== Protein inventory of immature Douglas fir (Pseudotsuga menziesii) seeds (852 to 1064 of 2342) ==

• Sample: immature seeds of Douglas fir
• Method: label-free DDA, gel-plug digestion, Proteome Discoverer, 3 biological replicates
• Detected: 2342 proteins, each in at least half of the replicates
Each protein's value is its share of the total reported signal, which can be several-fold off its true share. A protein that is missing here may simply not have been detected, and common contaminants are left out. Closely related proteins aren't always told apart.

• granule-bound starch synthase 1, chloroplastic/amyloplastic-like isoform X3 (PSME_00042228-RA); 94 ppm
• RNA-binding protein Nova-1 isoform X2 (PSME_00002235-RA); 94 ppm
• uninformative (PSME_00031612-RA); 94 ppm
• leukotriene A-4 hydrolase homolog (PSME_00038346-RA); 94 ppm
• RNA demethylase ALKBH5-like (PSME_00026766-RA); 93 ppm
• succinate-semialdehyde dehydrogenase, mitochondrial isoform X2 (PSME_00024977-RA); 93 ppm
• plastocyanin-like domain protein (PSME_00055390-RA); 93 ppm
• villin-3 (PSME_00016527-RA); 93 ppm
• calcium-transporting ATPase 4, endoplasmic reticulum-type (PSME_00025607-RA); 92 ppm
• LOW QUALITY PROTEIN: probable calcium-binding protein CML49 (PSME_00016954-RA); 92 ppm
• plasma membrane-associated cation-binding protein 1 (PSME_00014881-RA); 92 ppm
• plastid-lipid-associated protein, chloroplastic-like (PSME_00043539-RA); 92 ppm
• thiol protease aleurain-like (PSME_00014373-RA); 91 ppm
• acetolactate synthase small subunit 1, chloroplastic-like (PSME_00010906-RA); 91 ppm
• probable RNA-binding protein 46 (PSME_00016171-RA); 91 ppm
• alpha-glucan phosphorylase, H isozyme-like (PSME_00012516-RA); 90 ppm
• DEAD-box ATP-dependent RNA helicase 53 (PSME_00039428-RA); 90 ppm
• probable linoleate 9S-lipoxygenase 5-like (PSME_00029135-RA); 90 ppm
• gamma carbonic anhydrase 1, mitochondrial-like (PSME_00005367-RA); 90 ppm
• caffeoyl-CoA O-methyltransferase (PSME_00006946-RA); 90 ppm
• dynamin-2A-like (PSME_00055308-RA); 90 ppm
• probable glucan 1,3-alpha-glucosidase (PSME_00009246-RA); 90 ppm
• 3-isopropylmalate dehydratase, small subunit (PSME_00019291-RA); 89 ppm
• aldo-keto reductase family 4 member C9 (PSME_00000148-RA); 89 ppm
• 40S ribosomal protein S19-3 (PSME_00016306-RA); 89 ppm
• bifunctional aspartate aminotransferase and glutamate/aspartate-prephenate aminotransferase-like (PSME_00022726-RA); 89 ppm
• probable aspartyl aminopeptidase isoform X1 (PSME_00019335-RA); 89 ppm
• 40S ribosomal protein S24-1-like (PSME_00005358-RA); 89 ppm
• valine--tRNA ligase (PSME_00004716-RA); 89 ppm
• dnaJ homolog subfamily B member 4 (PSME_00050400-RA); 89 ppm
• caffeoyl-CoA O-methyltransferase (PSME_00006942-RA); 88 ppm
• PSME_00021432-RA; 88 ppm
• beta-D-xylosidase 4-like (PSME_00021898-RA); 88 ppm
• asparagine synthetase (PSME_00005604-RA); 88 ppm
• RAB GTPase homolog B1C (PSME_00013311-RA); 88 ppm
• 26S proteasome regulatory subunit RPN13 (PSME_00006251-RA); 88 ppm
• probable aldo-keto reductase 4 (PSME_00021883-RA); 87 ppm
• protein atypical group (PSME_00007730-RA); 87 ppm
• heterogeneous nuclear ribonucleoprotein U-like protein 1 isoform X1 (PSME_00041931-RA); 87 ppm
• glycine--tRNA ligase 1, mitochondrial-like (PSME_00041914-RA); 87 ppm
• sorting nexin 1 isoform X1 (PSME_00000198-RA); 87 ppm
• ubiquitin carboxyl-terminal hydrolase 6 (PSME_00005491-RA); 87 ppm
• ADP,ATP carrier protein 1, mitochondrial-like (PSME_00007049-RA); 87 ppm
• stromal 70 kDa heat shock-related protein, chloroplastic-like (PSME_00003459-RA); 86 ppm
• beta-galactosidase 8 (PSME_00001343-RA); 86 ppm
• serine/threonine-protein kinase SRK2E isoform X2 (PSME_00037989-RA); 86 ppm
• villin-3 (PSME_00000168-RA); 86 ppm
• lactoylglutathione lyase (PSME_00002639-RA); 85 ppm
• ankyrin repeat domain-containing protein 2 (PSME_00038015-RA); 85 ppm
• KH domain-containing protein At4g18375-like (PSME_00032739-RA); 85 ppm
• bifunctional aspartate aminotransferase and glutamate/aspartate-prephenate aminotransferase-like (PSME_00029904-RA); 85 ppm
• protein MATERNALLY EXPRESSED GENE 5-like (PSME_00027427-RA); 85 ppm
• ZCN9 protein (PSME_00001282-RA); 85 ppm
• Cyanate hydratase, putative (PSME_00009974-RA); 85 ppm
• CBS domain-containing protein CBSX3, mitochondrial-like (PSME_00006079-RA); 84 ppm
• eukaryotic translation initiation factor 3 subunit H (PSME_00027717-RA); 84 ppm
• isocitrate dehydrogenase (PSME_00014828-RA); 84 ppm
• peroxidase A2-like (PSME_00047454-RA); 83 ppm
• PSME_00022293-RA; 83 ppm
• mitochondrial uncoupling protein 1-like (PSME_00042388-RA); 83 ppm
• 60S ribosomal protein L3 (PSME_00049106-RA); 83 ppm
• probable glycerol-3-phosphate dehydrogenase (PSME_00043019-RA); 82 ppm
• enolase (PSME_00005258-RA); 82 ppm
• ATPase 1, plasma membrane-type (PSME_00020216-RA); 82 ppm
• 40S ribosomal protein S18 (PSME_00045635-RA); 82 ppm
• 26S proteasome non-ATPase regulatory subunit 4 homolog (PSME_00014230-RA); 81 ppm
• tropinone reductase homolog At1g07440-like isoform X2 (PSME_00010082-RA); 81 ppm
• glutamate-1-semialdehyde 2,1-aminomutase, chloroplastic (PSME_00012536-RA); 81 ppm
• dnaJ protein homolog 2-like (PSME_00031044-RA); 81 ppm
• Vesicle-associated membrane protein 726 isoform 2 (PSME_00013746-RA); 80 ppm
• thioredoxin reductase NTRB-like (PSME_00013075-RA); 80 ppm
• 14-3-3-like protein GF14 iota (PSME_00011419-RA); 80 ppm
• glucose-1-phosphate adenylyltransferase (PSME_00033216-RA); 80 ppm
• scopoletin glucosyltransferase-like (PSME_00037210-RA); 80 ppm
• 17.6 kDa class I heat shock protein-like (PSME_00023201-RA); 80 ppm
• porphobilinogen deaminase, chloroplastic-like isoform X3 (PSME_00001081-RA); 80 ppm
• intracellular hyaluronan-binding protein 4 isoform X1 (PSME_00012836-RA); 80 ppm
• poly(rC)-binding-like protein (PSME_00041328-RA); 80 ppm
• arogenate dehydratase/prephenate dehydratase 6, chloroplastic-like (PSME_00038973-RA); 80 ppm
• alcohol dehydrogenase class-3-like (PSME_00006679-RA); 79 ppm
• pathogenesis-related protein 1-like protein (PSME_00017689-RA); 79 ppm
• serine/threonine-protein phosphatase 6 regulatory subunit 3 isoform X3 (PSME_00001524-RA); 79 ppm
• carboxypeptidase Y-like (PSME_00026021-RA); 79 ppm
• chaperone protein ClpB3, chloroplastic isoform X2 (PSME_00014106-RA); 79 ppm
• glutamine--tRNA ligase (PSME_00005399-RA); 79 ppm
• indole-3-acetic acid-amido synthetase GH3.6 (PSME_00049441-RA); 79 ppm
• lysosomal beta glucosidase-like (PSME_00032881-RA); 78 ppm
• isocitrate dehydrogenase (PSME_00014829-RA); 78 ppm
• 26S proteasome regulatory subunit 4 homolog A (PSME_00037362-RA); 78 ppm
• grpE protein homolog, mitochondrial (PSME_00043730-RA); 78 ppm
• purple acid phosphatase 4-like (PSME_00036731-RA); 78 ppm
• RNA-binding family protein (PSME_00014005-RA); 78 ppm
• peroxidase 12 (PSME_00016027-RA); 77 ppm
• cell division control protein 48 homolog D (PSME_00046838-RA); 77 ppm
• core histone H2A/H2B/H3/H4 (PSME_00034343-RA); 77 ppm
• eukaryotic translation elongation factor, putative (PSME_00056021-RA); 77 ppm
• lipoamide acyltransferase component of branched-chain alpha-keto acid dehydrogenase complex, mitochondrial (PSME_00037609-RA); 77 ppm
• pyruvate dehydrogenase E1 component subunit alpha, mitochondrial (PSME_00023736-RA); 77 ppm
• putative methyltransferase DDB_G0268948 (PSME_00021754-RA); 77 ppm
• nucleolin (PSME_00035988-RA); 76 ppm
• peroxisomal (S)-2-hydroxy-acid oxidase GLO1-like (PSME_00030831-RA); 76 ppm
• probable fructokinase-6, chloroplastic (PSME_00013611-RA); 76 ppm
• UDP-glucuronic acid decarboxylase 6-like (PSME_00022060-RA); 76 ppm
• fructose-bisphosphate aldolase class-II protein (PSME_00037112-RA); 76 ppm
• heat shock protein (PSME_00011903-RA); 76 ppm
• eukaryotic translation initiation factor 2 subunit beta isoform X1 (PSME_00002992-RA); 76 ppm
• serine/threonine-protein kinase SAPK1 isoform X2 (PSME_00023822-RA); 76 ppm
• Neutral/alkaline non-lysosomal ceramidase isoform 2 (PSME_00020361-RA); 76 ppm
• alpha-L-arabinofuranosidase 1 (PSME_00009571-RA); 76 ppm
• hexokinase-1-like isoform X2 (PSME_00002272-RA); 76 ppm
• plastocyanin-like domain protein (PSME_00047859-RA); 76 ppm
• sucrose synthase 2 (PSME_00001162-RA); 75 ppm
• serine carboxypeptidase-like 45 (PSME_00033213-RA); 75 ppm
• extradiol ring-cleavage dioxygenase-like (PSME_00022126-RA); 75 ppm
• chloride conductance regulatory protein ICln (PSME_00038428-RA); 75 ppm
• PSME_00055106-RA; 74 ppm
• glycine--tRNA ligase 1, mitochondrial-like (PSME_00028197-RA); 74 ppm
• ureidoglycolate hydrolase (PSME_00036653-RA); 74 ppm
• homocysteine S-methyltransferase 2 (PSME_00041977-RA); 74 ppm
• GDSL esterase/lipase At4g16230 (PSME_00011170-RA); 73 ppm
• putative transferase CAF17 homolog, mitochondrial isoform X1 (PSME_00006693-RA); 73 ppm
• plastidic glucose transporter 4-like (PSME_00011312-RA); 73 ppm
• diaminopimelate decarboxylase 2, chloroplastic-like (PSME_00036457-RA); 73 ppm
• small heat shock protein, chloroplastic-like (PSME_00055648-RA); 73 ppm
• probable tRNA (guanine(26)-N(2))-dimethyltransferase 2 (PSME_00015525-RA); 73 ppm
• protein WEAK CHLOROPLAST MOVEMENT UNDER BLUE LIGHT 1 (PSME_00008131-RA); 73 ppm
• uridine 5'-monophosphate synthase (PSME_00027950-RA); 72 ppm
• not_annotated (PSME_00008134-RA); 72 ppm
• 14-3-3 protein 4 (PSME_00047487-RA); 72 ppm
• flavonoid glucosyltransferase (PSME_00056597-RA); 72 ppm
• DNA helicase, TBP-interacting protein (PSME_00000479-RA); 72 ppm
• nucleosome assembly protein 1 (PSME_00032958-RA); 71 ppm
• elongation factor 1-alpha, putative (PSME_00049447-RA); 71 ppm
• probable leucine-rich repeat receptor-like protein kinase At1g35710 (PSME_00049304-RA); 71 ppm
• dnaJ protein P58IPK homolog (PSME_00034275-RA); 71 ppm
• FRIGIDA-like protein 4a (PSME_00014905-RA); 70 ppm
• Acyl-activating enzyme 7 (PSME_00047097-RA); 70 ppm
• beta-D-xylosidase 4 (PSME_00030271-RA); 70 ppm
• organellar oligopeptidase A (PSME_00030563-RA); 70 ppm
• Uncharacterized protein isoform 1 (PSME_00046317-RA); 70 ppm
• importin-5 (PSME_00017519-RA); 70 ppm
• calcium-dependent protein kinase 3 (PSME_00039185-RA); 70 ppm
• lipase-like PAD4 (PSME_00013324-RA); 70 ppm
• nodal modulator 3 (PSME_00010499-RA); 69 ppm
• stem-specific protein TSJT1-like (PSME_00027493-RA); 69 ppm
• 4-coumarate--CoA ligase-like 5 (PSME_00013809-RA); 69 ppm
• cell division control protein 48 homolog E-like (PSME_00020578-RA); 69 ppm
• probable aldo-keto reductase 1 isoform X3 (PSME_00017172-RA); 68 ppm
• eukaryotic translation initiation factor 3 subunit M (PSME_00008384-RA); 68 ppm
• alpha carbonic anhydrase 7-like (PSME_00007376-RA); 68 ppm
• pectinesterase QRT1 (PSME_00006227-RA); 68 ppm
• cyclase-associated protein 1 (PSME_00001496-RA); 68 ppm
• serine carboxypeptidase-like 45 (PSME_00002021-RA); 68 ppm
• glutamate--tRNA ligase, cytoplasmic (PSME_00020679-RA); 68 ppm
• elongation factor Tu, mitochondrial-like isoform X1 (PSME_00008135-RA); 67 ppm
• bifunctional epoxide hydrolase 2-like (PSME_00040173-RA); 67 ppm
• prohibitin-1, mitochondrial (PSME_00028715-RA); 67 ppm
• NADH dehydrogenase (PSME_00018681-RA); 67 ppm
• glycerate dehydrogenase isoform X1 (PSME_00007963-RA); 67 ppm
• ubiquitin carboxyl-terminal hydrolase 13 isoform X1 (PSME_00006859-RA); 67 ppm
• 60S ribosomal protein L38 (PSME_00035421-RA); 66 ppm
• 3-ketoacyl-CoA thiolase 2, peroxisomal (PSME_00025314-RA); 66 ppm
• expansin-like A1 (PSME_00004400-RA); 66 ppm
• endoglucanase 20 isoform X2 (PSME_00040941-RA); 66 ppm
• hexokinase-1-like (PSME_00032843-RA); 66 ppm
• ornithine carbamoyltransferase, chloroplastic (PSME_00045857-RA); 65 ppm
• 26S protease regulatory subunit 7 (PSME_00001948-RA); 65 ppm
• 4-alpha-glucanotransferase DPE2 isoform X2 (PSME_00013554-RA); 65 ppm
• UDP-D-apiose/UDP-D-xylose synthase 2 (PSME_00032374-RA); 65 ppm
• 2-methylene-furan-3-one reductase-like (PSME_00035478-RA); 65 ppm
• probable prolyl 4-hydroxylase 6 (PSME_00005898-RA); 65 ppm
• Cullin-associated and neddylation dissociated (PSME_00007283-RA); 65 ppm
• ubiquitin-conjugating enzyme E2 5A-like (PSME_00052927-RA); 65 ppm
• peroxidase 72-like (PSME_00049080-RA); 65 ppm
• eukaryotic peptide chain release factor subunit 1-3 (PSME_00051846-RA); 65 ppm
• YTH domain-containing family protein 2 (PSME_00014883-RA); 64 ppm
• poly(rC)-binding protein 4 (PSME_00040445-RA); 64 ppm
• chorismate synthase, chloroplastic isoform X2 (PSME_00000629-RA); 64 ppm
• general transcriptional corepressor ssn6 isoform X1 (PSME_00009529-RA); 64 ppm
• Chain A family protein (PSME_00012569-RA); 64 ppm
• not_annotated (PSME_00039787-RA); 64 ppm
• ubiquitin-like modifier-activating enzyme atg7 (PSME_00024203-RA); 64 ppm
• alanine aminotransferase 2 (PSME_00001927-RA); 64 ppm
• RNA polymerase II degradation factor 1-like isoform X3 (PSME_00002451-RA); 64 ppm
• eukaryotic translation initiation factor 4E-1-like (PSME_00017503-RA); 64 ppm
• cell division protein FtsZ homolog 1, chloroplastic (PSME_00011004-RA); 63 ppm
• L-ascorbate oxidase homolog (PSME_00018830-RA); 63 ppm
• citrate synthase, mitochondrial (PSME_00010234-RA); 63 ppm
• probable glutamyl endopeptidase, chloroplastic isoform X3 (PSME_00030482-RA); 63 ppm
• uridine kinase-like protein 1, chloroplastic isoform X2 (PSME_00020289-RA); 63 ppm
• UDP-glycosyltransferase 72B1-like (PSME_00036265-RA); 63 ppm
• uncharacterized oxidoreductase At4g09670 (PSME_00053185-RA); 63 ppm
• KRHB5_HUMAN; 63 ppm
• glyoxylate/succinic semialdehyde reductase 1 (PSME_00046711-RA); 62 ppm
• probable linoleate 9S-lipoxygenase 5 isoform X1 (PSME_00006851-RA); 62 ppm
• activator of 90 kDa heat shock protein ATPase homolog (PSME_00053281-RA); 62 ppm
• beta-galactosidase 8 (PSME_00008386-RA); 62 ppm
• alkaline/neutral invertase CINV2 (PSME_00031238-RA); 62 ppm
• betaine aldehyde dehydrogenase 2-like (PSME_00009575-RA); 61 ppm
• PSME_00023538-RA; 61 ppm
• aminoacylase-1 isoform X1 (PSME_00048781-RA); 61 ppm
• putative glucose-6-phosphate 1-epimerase (PSME_00020211-RA); 61 ppm
• serine hydroxymethyltransferase 3, chloroplastic (PSME_00030925-RA); 61 ppm
• histone H1 linker (PSME_00009293-RA); 61 ppm
• 5-oxoprolinase (PSME_00046562-RA); 61 ppm
• peroxisomal membrane protein 11C-like (PSME_00015720-RA); 61 ppm
• alpha-galactosidase/alpha-n-acetylgalactosaminidase, putative (PSME_00017189-RA); 60 ppm
• alanine--tRNA ligase (PSME_00034768-RA); 60 ppm
• hexokinase (PSME_00027039-RA); 60 ppm
• alcohol dehydrogenase 1 (PSME_00001073-RA); 60 ppm
• isovaleryl-CoA dehydrogenase, mitochondrial (PSME_00034707-RA); 60 ppm
• outer envelope pore protein 16-2, chloroplastic-like isoform X2 (PSME_00038646-RA); 60 ppm
• 26S proteasome AAA-ATPase subunit family protein (PSME_00000181-RA); 59 ppm